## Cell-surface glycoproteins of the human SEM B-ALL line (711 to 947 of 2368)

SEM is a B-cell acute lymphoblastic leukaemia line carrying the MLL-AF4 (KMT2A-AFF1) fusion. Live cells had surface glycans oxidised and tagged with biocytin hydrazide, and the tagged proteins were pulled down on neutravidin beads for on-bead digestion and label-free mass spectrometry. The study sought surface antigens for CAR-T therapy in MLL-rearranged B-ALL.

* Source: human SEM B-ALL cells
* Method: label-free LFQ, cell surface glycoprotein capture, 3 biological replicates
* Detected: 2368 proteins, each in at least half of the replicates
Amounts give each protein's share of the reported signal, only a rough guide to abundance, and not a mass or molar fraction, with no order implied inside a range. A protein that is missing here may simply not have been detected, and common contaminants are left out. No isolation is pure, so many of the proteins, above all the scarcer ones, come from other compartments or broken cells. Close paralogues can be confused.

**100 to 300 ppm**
* ATPase family AAA domain-containing protein 2 (ATAD2)  known location: nucleus
* F-actin-capping protein subunit alpha-1 (CAPZA1)  known location: cytoplasm and cytoskeleton
* Coiled-coil domain-containing protein 28A (CCDC28A)
* Endosialin (CD248)  known location: membrane
* CD81 antigen (CD81)  known location: cell membrane and basolateral cell membrane
* Coatomer subunit gamma-2 (COPG2)  known location: cytoplasm and cytosol
* Transcriptional repressor CTCF (CTCF)  known location: nucleus and nucleoplasm
* Dihydrolipoyl dehydrogenase, mitochondrial (DLD)  known location: mitochondrion and nucleus
* DNA (cytosine-5)-methyltransferase 1 (DNMT1)  known location: nucleus
* Elongation factor 1-delta (EEF1D)  known location: nucleus
* Eukaryotic translation initiation factor 3 subunit B (EIF3B)  known location: cytoplasm and stress granule
* Ephrin type-A receptor 7 (EPHA7)  known location: cell membrane
* Endoplasmic reticulum-Golgi intermediate compartment protein 1 (ERGIC1)  known location: endoplasmic reticulum and Golgi
* Transcriptional repressor p66-beta (GATAD2B)  known location: nucleus and chromosome
* Guanine nucleotide-binding protein G(i) subunit alpha-1 (GNAI1)  known location: nucleus and cytoplasm
* Glycerol-3-phosphate dehydrogenase, mitochondrial (GPD2)  known location: mitochondrion
* Very-long-chain (3R)-3-hydroxyacyl-CoA dehydratase 3 (HACD3)  known location: endoplasmic reticulum
* Histone deacetylase 1 (HDAC1)  known location: nucleus
* HLA class II histocompatibility antigen, DP alpha 1 chain (HLA-DPA1)  known location: cell membrane and endoplasmic reticulum
* Heterogeneous nuclear ribonucleoprotein R (HNRNPR)  known location: nucleus and microsome
* Peroxisomal multifunctional enzyme type 2 (HSD17B4)  known location: peroxisome
* Interleukin enhancer-binding factor 2 (ILF2)  known location: nucleus and nucleolus
* Junctional adhesion molecule B (JAM2)  known location: cell membrane and cell junction
* Lysosome-associated membrane glycoprotein 1 (LAMP1)  known location: lysosome and endosome membrane
* Microtubule-actin cross-linking factor 1, isoforms 1/2/3/4/5 (MACF1)  known location: cytoplasm and cytoskeleton
* Small ribosomal subunit protein mS22 (MRPS22)  known location: mitochondrion
* Small ribosomal subunit protein uS5m (MRPS5)  known location: mitochondrion
* Unconventional myosin-IXb (MYO9B)  known location: cytoplasm and cell cortex
* BOS complex subunit NCLN (NCLN)  known location: endoplasmic reticulum
* NADH dehydrogenase [ubiquinone] iron-sulfur protein 2, mitochondrial (NDUFS2)  known location: mitochondrion
* Poly(rC)-binding protein 2 (PCBP2)  known location: nucleus and cytoplasm
* Phosphoenolpyruvate carboxykinase [GTP], mitochondrial (PCK2)  known location: mitochondrion
* 26S proteasome regulatory subunit 7 (PSMC2)  known location: cytoplasm
* Polypyrimidine tract-binding protein 1 (PTBP1)  known location: nucleus
* Poly(U)-binding-splicing factor PUF60 (PUF60)  known location: nucleus
* Pyrroline-5-carboxylate reductase 2 (PYCR2)  known location: cytoplasm and mitochondrion
* Ras-related protein Rab-7a (RAB7A)  known location: cytoplasmic vesicle and phagosome membrane
* RNA-binding protein 14 (RBM14)  known location: nucleus and nucleolus
* Large ribosomal subunit protein eL33 (RPL35A)  known location: cytoplasm
* Large ribosomal subunit protein P1 (RPLP1)
* Ribosomal L1 domain-containing protein 1 (RSL1D1)  known location: nucleus and nucleolus
* Lysosome membrane protein 2 (SCARB2)  known location: lysosome
* Splicing factor 3B subunit 3 (SF3B3)  known location: nucleus
* Mitochondrial dicarboxylate carrier (SLC25A10)  known location: mitochondrion
* Sulfate transporter (SLC26A2)  known location: cell membrane and apical cell membrane
* Putative divalent cation/proton antiporter TMEM165 (TMEM165)  known location: Golgi
* tRNA methyltransferase 10 homolog C (TRMT10C)  known location: mitochondrion
* U2 snRNP-associated SURP motif-containing protein (U2SURP)  known location: nucleus
* E3 ubiquitin-protein ligase UBR4 (UBR4)  known location: cytoplasm and cytoskeleton
* Regulator of nonsense transcripts 1 (UPF1)  known location: cytoplasm and p-body

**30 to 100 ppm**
* Alanine--tRNA ligase, cytoplasmic (AARS1)  known location: cytoplasm and nucleus
* Phospholipid-transporting ATPase ABCA7 (ABCA7)  known location: cell membrane and Golgi
* ATP-binding cassette sub-family C member 5 (ABCC5)  known location: basolateral cell membrane and Golgi
* ATP-citrate synthase (ACLY)  known location: cytoplasm and cytosol
* Activator of 90 kDa heat shock protein ATPase homolog 1 (AHSA1)  known location: cytoplasm and cytosol
* Aminoacyl tRNA synthase complex-interacting multifunctional protein 2 (AIMP2)  known location: cytoplasm and cytosol
* Delta-1-pyrroline-5-carboxylate synthase (ALDH18A1)  known location: mitochondrion
* Mineralization regulator ANKH (ANKH)  known location: cell membrane
* AP-2 complex subunit mu (AP2M1)  known location: cell membrane and membrane
* Rho GTPase-activating protein 4 (ARHGAP4)  known location: cytoplasm
* Atlastin-3 (ATL3)  known location: endoplasmic reticulum
* ATP synthase peripheral stalk subunit b, mitochondrial (ATP5PB)  known location: mitochondrion
* ATP synthase peripheral stalk subunit OSCP, mitochondrial (ATP5PO)  known location: mitochondrion
* Bromodomain adjacent to zinc finger domain protein 1A (BAZ1A)  known location: nucleus
* D-beta-hydroxybutyrate dehydrogenase, mitochondrial (BDH1)  known location: mitochondrion
* Bone morphogenetic protein receptor type-1A (BMPR1A)  known location: cell membrane and cell surface
* Bone marrow stromal antigen 2 (BST2)  known location: Golgi and cell membrane
* Transmembrane protein C16orf54 (C16orf54)  known location: membrane
* Uncharacterized protein C1orf159 (C1orf159)  known location: membrane
* Adenylyl cyclase-associated protein 1 (CAP1)  known location: cell membrane
* Calpain-1 catalytic subunit (CAPN1)  known location: cytoplasm and cell membrane
* Catalase (CAT)  known location: peroxisome
* Chromobox protein homolog 3 (CBX3)  known location: nucleus
* Cell division cycle 5-like protein (CDC5L)  known location: nucleus and cytoplasm
* MICOS complex subunit MIC19 (CHCHD3)  known location: mitochondrion and cytoplasm
* C-type lectin domain family 11 member A (CLEC11A)  known location: cytoplasm and secreted
* CCR4-NOT transcription complex subunit 1 (CNOT1)  known location: cytoplasm and p-body
* 2',3'-cyclic-nucleotide 3'-phosphodiesterase (CNP)  known location: membrane and melanosome
* Procollagen galactosyltransferase 1 (COLGALT1)  known location: endoplasmic reticulum
* Coatomer subunit beta' (COPB2)  known location: cytoplasm and cytosol
* Cytochrome c oxidase subunit 6A1, mitochondrial (COX6A1)  known location: mitochondrion
* Cytochrome c oxidase subunit 7C, mitochondrial (COX7C)  known location: mitochondrion
* CTP synthase 1 (CTPS1)  known location: cytoplasm and cytosol
* Dynactin subunit 1 (DCTN1)  known location: cytoplasm and cytoskeleton
* Probable ATP-dependent RNA helicase DDX10 (DDX10)  known location: cytoplasm and nucleus
* ATP-dependent RNA helicase DDX18 (DDX18)  known location: nucleus and nucleolus
* Probable ATP-dependent RNA helicase DDX46 (DDX46)  known location: nucleus and cajal body
* ATP-dependent RNA helicase DDX54 (DDX54)  known location: nucleus and nucleolus
* ATP-dependent RNA helicase DHX30 (DHX30)  known location: cytoplasm and mitochondrion
* Protein diaphanous homolog 1 (DIAPH1)  known location: cell membrane and cell projection
* DnaJ homolog subfamily B member 6 (DNAJB6)  known location: cytoplasm and perinuclear region
* Dynamin-2 (DNM2)  known location: cytoplasm and cytoskeleton
* Dedicator of cytokinesis protein 10 (DOCK10)  known location: nucleus and cytoplasm
* Dedicator of cytokinesis protein 11 (DOCK11)
* Dihydropyrimidinase-related protein 2 (DPYSL2)  known location: cytoplasm and cytosol
* Dynein light chain 1, cytoplasmic (DYNLL1)  known location: cytoplasm and cytoskeleton
* Transcription factor COE1 (EBF1/EBF3)  known location: nucleus
* Endothelin-converting enzyme 1 (ECE1)  known location: cell membrane
* Enoyl-CoA hydratase, mitochondrial (ECHS1)  known location: mitochondrion
* EH domain-binding protein 1-like protein 1 (EHBP1L1)  known location: endosome
* Eukaryotic translation initiation factor 3 subunit C (EIF3C/EIF3CL)  known location: cytoplasm
* Eukaryotic translation initiation factor 3 subunit D (EIF3D)  known location: cytoplasm
* Eukaryotic translation initiation factor 3 subunit F (EIF3F)  known location: cytoplasm
* Eukaryotic translation initiation factor 3 subunit I (EIF3I)  known location: cytoplasm
* Eukaryotic initiation factor 4A-III (EIF4A3)  known location: nucleus and cytoplasm
* Erlin-1 (ERLIN1)  known location: endoplasmic reticulum
* Acyl-CoA 6-desaturase (FADS2)  known location: endoplasmic reticulum
* Fanconi anemia group I protein (FANCI)  known location: nucleus and cytoplasm
* Phenylalanine--tRNA ligase alpha subunit (FARSA)  known location: cytoplasm
* RNA 2'-O-methyltransferase FBLL1 (FBLL1)  known location: nucleus and nucleolus
* Four and a half LIM domains protein 1 (FHL1)  known location: cytoplasm and nucleus
* Acidic fibroblast growth factor intracellular-binding protein (FIBP)  known location: nucleus and endomembrane system
* Protein flightless-1 homolog (FLII)  known location: nucleus and cytoplasm
* Filamin-B (FLNB)  known location: cytoplasm and cell cortex
* Fibronectin (FN1)  known location: secreted and extracellular space
* N-acetylgalactosaminyltransferase 7 (GALNT7)  known location: Golgi
* H/ACA ribonucleoprotein complex subunit 1 (GAR1)  known location: nucleus and nucleolus
* Trifunctional purine biosynthetic protein adenosine-3 (GART)
* Glutaminase kidney isoform, mitochondrial (GLS)  known location: mitochondrion and cytoplasm
* Cytokine-like nuclear factor N-PAC (GLYR1)  known location: nucleus and chromosome
* Glutathione peroxidase 1 (GPX1)  known location: cytoplasm and mitochondrion
* Growth factor receptor-bound protein 2 (GRB2)  known location: nucleus and cytoplasm
* Histone H2A.V (H2AZ2/H2AZ1)  known location: nucleus and chromosome
* Hydroxyacyl-coenzyme A dehydrogenase, mitochondrial (HADH)  known location: mitochondrion
* HEAT repeat-containing protein 1 (HEATR1)  known location: nucleus and nucleolus
* Beta-hexosaminidase subunit beta (HEXB)  known location: lysosome and cytoplasmic vesicle
* Signal peptide peptidase (HM13)  known location: endoplasmic reticulum and membrane
* Heparan sulfate 2-O-sulfotransferase 1 (HS2ST1)  known location: Golgi
* Interleukin-3 receptor subunit alpha (IL3RA)  known location: cell membrane
* Interleukin-6 receptor subunit beta (IL6ST)  known location: cell membrane and secreted
* Intermediate conductance calcium-activated potassium channel protein 4 (KCNN4)  known location: cell membrane and cell projection
* Potassium voltage-gated channel subfamily KQT member 5 (KCNQ5)  known location: cell membrane
* Kinectin (KTN1)  known location: endoplasmic reticulum
* La-related protein 1 (LARP1)  known location: cytoplasm and cytoplasmic granule
* L-lactate dehydrogenase B chain (LDHB)  known location: cytoplasm and mitochondrion
* Volume-regulated anion channel subunit LRRC8B (LRRC8B)  known location: cell membrane and endoplasmic reticulum
* Alpha-mannosidase 2 (MAN2A1)  known location: Golgi
* Dual specificity mitogen-activated protein kinase kinase 2 (MAP2K2)  known location: cytoplasm and membrane
* Mitogen-activated protein kinase kinase kinase kinase 4 (MAP4K4)  known location: cytoplasm
* NAD-dependent malic enzyme, mitochondrial (ME2)  known location: mitochondrion
* Microfibril-associated glycoprotein 3 (MFAP3)  known location: cell membrane
* Mannosyl-oligosaccharide glucosidase (MOGS)  known location: endoplasmic reticulum
* Myosin light chain kinase, smooth muscle (MYLK)  known location: cytoplasm and cell projection
* Unconventional myosin-If (MYO1F)
* Unconventional myosin-Ig (MYO1G)  known location: cell membrane and cell projection
* NADH dehydrogenase [ubiquinone] 1 alpha subcomplex subunit 10, mitochondrial (NDUFA10)  known location: mitochondrion
* NADH dehydrogenase [ubiquinone] 1 alpha subcomplex subunit 12 (NDUFA12)  known location: mitochondrion
* NADH dehydrogenase [ubiquinone] 1 beta subcomplex subunit 11, mitochondrial (NDUFB11)  known location: mitochondrion
* Nucleoside diphosphate kinase A (NME1)  known location: cytoplasm and nucleus
* Nucleolar complex protein 3 homolog (NOC3L)  known location: nucleus and nucleolus
* Neuronal cell adhesion molecule (NRCAM)  known location: cell membrane and cell projection
* Vesicle-fusing ATPase (NSF)  known location: cytoplasm
* Nuclear pore complex protein Nup107 (NUP107)  known location: nucleus and nuclear pore complex
* 2-oxoglutarate dehydrogenase complex component E1 (OGDH)  known location: mitochondrion and nucleus
* Proliferation-associated protein 2G4 (PA2G4)  known location: cytoplasm and nucleus
* Proton-activated chloride channel (PACC1)  known location: cell membrane
* Pyruvate dehydrogenase E1 component subunit beta, mitochondrial (PDHB)  known location: mitochondrion
* PDZ and LIM domain protein 1 (PDLIM1)  known location: cytoplasm and cytoskeleton
* Proline-, glutamic acid- and leucine-rich protein 1 (PELP1)  known location: nucleus and nucleolus
* Pescadillo homolog (PES1)  known location: nucleus and nucleolus
* Phospholipid phosphatase 1 (PLPP1)  known location: cell membrane and apical cell membrane
* Pinin (PNN)  known location: nucleus and cell junction
* DNA polymerase delta catalytic subunit (POLD1)  known location: nucleus
* DNA-directed RNA polymerase II subunit RPB1 (POLR2A)  known location: nucleus and cytoplasm
* DNA-directed RNA polymerase II subunit RPB2 (POLR2B)  known location: nucleus
* DNA-directed RNA polymerase, mitochondrial (POLRMT)  known location: mitochondrion
* Peptidyl-prolyl cis-trans isomerase B (PPIB)  known location: virion and endoplasmic reticulum
* Peroxiredoxin-4 (PRDX4)  known location: cytoplasm and endoplasmic reticulum
* Protein arginine N-methyltransferase 1 (PRMT1)  known location: nucleus and nucleoplasm
* Neurotrypsin (PRSS12)  known location: secreted
* 26S proteasome regulatory subunit 6B (PSMC4)  known location: cytoplasm and nucleus
* 26S proteasome regulatory subunit 8 (PSMC5)  known location: cytoplasm and nucleus
* 26S proteasome non-ATPase regulatory subunit 2 (PSMD2)
* 26S proteasome non-ATPase regulatory subunit 3 (PSMD3)
* Proteasome activator complex subunit 2 (PSME2)
* Prostaglandin E2 receptor EP4 subtype (PTGER4)  known location: cell membrane
* Protein-tyrosine kinase 2-beta (PTK2B)  known location: cytoplasm and perinuclear region
* Pumilio homolog 3 (PUM3)  known location: nucleus and nucleolus
* Pyrroline-5-carboxylate reductase 1, mitochondrial (PYCR1)  known location: mitochondrion
* Glutamine--tRNA ligase (QARS1)  known location: cytoplasm and cytosol
* Ras-related protein Rab-2A (RAB2A)  known location: endoplasmic reticulum and melanosome
* Ras-related protein Rab-34 (RAB34)  known location: cytoplasm and Golgi
* Ras-related protein Rab-6A (RAB6A/RAB6B)  known location: Golgi and cytoplasmic vesicle
* RNA-binding protein Raly (RALY)  known location: nucleus
* RNA-binding protein 15 (RBM15)  known location: nucleus and nucleoplasm
* Replication factor C subunit 3 (RFC3)  known location: nucleus
* Replication factor C subunit 5 (RFC5)  known location: nucleus
* Inactive rhomboid protein 2 (RHBDF2)  known location: endoplasmic reticulum and cell membrane
* Large ribosomal subunit protein eL31 (RPL31)  known location: cytoplasm
* Small ribosomal subunit protein eS17 (RPS17)  known location: cytoplasm and nucleus
* Small ribosomal subunit protein uS2 (RPSA)  known location: cell membrane and cytoplasm
* RRP12-like protein (RRP12)  known location: nucleus and nucleolus
* Deoxynucleoside triphosphate triphosphohydrolase SAMHD1 (SAMHD1)  known location: nucleus and chromosome
* Secretory carrier-associated membrane protein 3 (SCAMP3)  known location: membrane
* Sterol carrier protein 2 (SCP2)  known location: peroxisome and cytoplasm
* Protein transport protein Sec61 subunit alpha isoform 1 (SEC61A1)  known location: endoplasmic reticulum
* Semaphorin-4C (SEMA4C)  known location: postsynaptic density membrane and cytoplasmic vesicle
* Septin-9 (SEPTIN9)  known location: cytoplasm and cytoskeleton
* SERPINE1 mRNA-binding protein 1 (SERBP1)  known location: cytoplasm and nucleus
* Splicing factor 3B subunit 2 (SF3B2)  known location: nucleus
* Splicing factor 3B subunit 6 (SF3B6)  known location: nucleus
* 14-3-3 protein sigma (SFN)  known location: cytoplasm and nucleus
* Excitatory amino acid transporter 1 (SLC1A3)  known location: cell membrane
* Sodium- and chloride-dependent taurine transporter (SLC6A6)  known location: cell membrane
* Sodium- and chloride-dependent glycine transporter 1 (SLC6A9)  known location: cell membrane
* Structural maintenance of chromosomes flexible hinge domain-containing protein 1 (SMCHD1)  known location: chromosome
* U1 small nuclear ribonucleoprotein 70 kDa (SNRNP70)  known location: nucleus and nucleoplasm
* U1 small nuclear ribonucleoprotein A (SNRPA)  known location: nucleus
* Mitochondrial inner membrane m-AAA protease component paraplegin (SPG7)  known location: mitochondrion
* Signal peptide peptidase-like 2B (SPPL2B)  known location: cell membrane and Golgi
* Signal recognition particle subunit SRP68 (SRP68)  known location: cytoplasm and nucleus
* Signal recognition particle subunit SRP72 (SRP72)  known location: cytoplasm and endoplasmic reticulum
* Serine/arginine-rich splicing factor 11 (SRSF11)  known location: nucleus
* Stress-induced-phosphoprotein 1 (STIP1)  known location: cytoplasm and nucleus
* Serine/threonine-protein kinase 10 (STK10)  known location: cell membrane
* Sushi domain-containing protein 3 (SUSD3)  known location: cell membrane
* Testis-expressed protein 10 (TEX10)  known location: nucleus and nucleoplasm
* TGF-beta receptor type-1 (TGFBR1)  known location: cell membrane and cell junction
* Trans-Golgi network integral membrane protein 2 (TGOLN2)  known location: cell membrane and Golgi
* Toll-like receptor 9 (TLR9)  known location: endoplasmic reticulum and early endosome membrane
* Transmembrane emp24 domain-containing protein 2 (TMED2)  known location: cytoplasmic vesicle membrane and cytoplasmic vesicle
* Transmembrane protein 119 (TMEM119)  known location: cell membrane and cytoplasm
* Transmembrane protein 33 (TMEM33)  known location: endoplasmic reticulum and melanosome
* Transportin-1 (TNPO1)  known location: cytoplasm and nucleus
* Mitochondrial import receptor subunit TOM70 (TOMM70)  known location: mitochondrion
* Pachytene checkpoint protein 2 homolog (TRIP13)
* Titin (TTN)  known location: cytoplasm and nucleus
* Tubulin alpha-1A chain (TUBA1A)  known location: cytoplasm and cytoskeleton
* Tubulin alpha-4A chain (TUBA4A)  known location: cytoplasm and cytoskeleton
* Tubulin beta-6 chain (TUBB6)  known location: cytoplasm and cytoskeleton
* Thioredoxin domain-containing protein 5 (TXNDC5)  known location: endoplasmic reticulum
* UDP-glucose:glycoprotein glucosyltransferase 1 (UGGT1)  known location: endoplasmic reticulum
* UDP-glucuronosyltransferase 3A2 (UGT3A2)  known location: membrane
* Cytochrome b-c1 complex subunit Rieske, mitochondrial (UQCRFS1/UQCRFS1P1)  known location: mitochondrion
* Non-selective voltage-gated ion channel VDAC1 (VDAC1)  known location: mitochondrion and cell membrane
* Y-box-binding protein 1 (YBX1)  known location: cytoplasm and nucleus
* Zinc finger protein 813 (ZNF813)  known location: nucleus